**Sus scrofa STAT6 (Signal transducer and activator of transcription) [E5F1H4]**

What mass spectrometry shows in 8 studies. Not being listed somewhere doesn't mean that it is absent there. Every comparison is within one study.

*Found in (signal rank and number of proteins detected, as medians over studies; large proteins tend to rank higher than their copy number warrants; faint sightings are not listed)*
pancreatic ductal organoids; #2000 of 8300 (1 study)
lung; #2300 of 6100 (1 study)
liver; #2400 of 5600 (1 study)
lung; #2100 of 4600 (1 study)
peripheral blood mononuclear cells; #1700 of 2800 (1 study)
lung lower lobe; #1900 of 3200 (1 study)
lung upper lobe; #1900 of 2900 (1 study)
anterior pituitary cells; #3600 of 6400 (1 study)
pancreas; #4100 of 6000 (1 study)